# Metabolite changes in sam1 sam2 double-knockout Saccharomyces cerevisiae 4 hours after SAM withdrawal

This yeast strain has lost both genes for SAM synthetase and relies on S-adenosylmethionine added to the medium. After washing into SAM-free minimal medium, cells were harvested at 4 hours and compared with cells taken before the switch. The study uses SAM deprivation to mimic methionine restriction and follows its effects on mitochondrial and amino acid metabolism. Metabolites were measured by targeted positive-ion HILIC mass spectrometry.

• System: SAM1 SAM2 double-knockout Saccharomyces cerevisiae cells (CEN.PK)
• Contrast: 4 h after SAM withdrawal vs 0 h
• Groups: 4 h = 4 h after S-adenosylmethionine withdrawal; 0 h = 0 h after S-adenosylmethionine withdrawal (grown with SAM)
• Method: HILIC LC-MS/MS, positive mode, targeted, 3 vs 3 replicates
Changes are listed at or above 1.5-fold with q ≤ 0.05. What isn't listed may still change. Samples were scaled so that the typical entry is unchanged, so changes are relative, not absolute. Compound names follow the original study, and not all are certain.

Of 120 compounds compared, 35 were higher and 19 lower in “4 h” than in “0 h”.

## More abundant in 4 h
• Methionine sulfoxide  57-fold, 3/3 agree
• Methionine  49-fold, 3/3 agree
• Homocysteine  6.7-fold, 3/3 agree
• Cytidine  5.4-fold, 3/3 agree
• Alanine  5.2-fold, 3/3 agree
• Valine  4.7-fold, 3/3 agree
• Tyrosine  4.5-fold, 3/3 agree
• Kynurenine  3.9-fold, 3/3 agree
• N-Acetylputrescine  3.8-fold, 3/3 agree
• Phenylalanine  3.8-fold, 3/3 agree
• Leucine  3.7-fold, 3/3 agree
• S-Methylcysteine  3.6-fold, 3/3 agree
• Asparagine  3.4-fold, 3/3 agree
• Lysine  3.2-fold, 3/3 agree
• Glutamine  3.1-fold, 3/3 agree
• Dimethylglycine  3.1-fold, 3/3 agree
• Pipecolic acid  3-fold, 3/3 agree
• Ornithine  3-fold, 3/3 agree
• Sarcosine  2.9-fold, 3/3 agree
• Aspartic acid  2.9-fold, 3/3 agree
• Glutamic acid  2.9-fold, 3/3 agree
• Proline  2.7-fold, 3/3 agree
• N6-Acetyllysine  2.4-fold, 3/3 agree
• N-Acetyllysine  2.2-fold, 3/3 agree
• Tryptophan  2.1-fold, 3/3 agree
• 7-Methylguanosine  2-fold, 3/3 agree
• Indole  1.9-fold, 3/3 agree
• Citrulline  1.9-fold, 3/3 agree
• Threonine  1.9-fold, 3/3 agree
• Argininosuccinic acid  1.8-fold, 3/3 agree
• Arginine  1.7-fold, 3/3 agree
• N-Acetylglutamine  1.7-fold, 3/3 agree
• 1-Methyladenosine  1.7-fold, 3/3 agree
• N-Acetylornithine  1.6-fold, 3/3 agree
• NMN  1.6-fold, 3/3 agree

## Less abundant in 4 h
• Cystathionine  16-fold, 3/3 agree
• Propionyl-CoA  12-fold, 3/3 agree
• Malonyl-CoA  9.8-fold, 3/3 agree
• 1-Methylnicotinamide  7.5-fold, 3/3 agree
• Glutathione  4.4-fold, 3/3 agree
• S-Adenosylhomocysteine  4.2-fold, 3/3 agree
• Dihydrofolic acid  4-fold, 3/3 agree
• S-Adenosylmethionine  4-fold, 3/3 agree
• Glycerophosphocholine  3.8-fold, 3/3 agree
• Choline  3.7-fold, 3/3 agree
• Adenine  3.7-fold, 3/3 agree
• TMP  3.3-fold, 3/3 agree
• 5'-Methylthioadenosine  3.3-fold, 3/3 agree
• Phosphoserine  3-fold, 3/3 agree
• Putrescine  2.8-fold, 3/3 agree
• Glutathione disulfide  2.8-fold, 3/3 agree
• Deoxyguanosine  2.7-fold, 3/3 agree
• Homoserine  2.6-fold, 3/3 agree
• Betaine aldehyde  2.6-fold, 3/3 agree

Methionine and homocysteine rise strongly, and a broad set of amino acids (alanine, valine, tyrosine, phenylalanine, leucine, lysine) goes up three- to five-fold. Cystathionine, S-adenosylhomocysteine, SAM and the acyl-CoAs propionyl-CoA and malonyl-CoA decrease.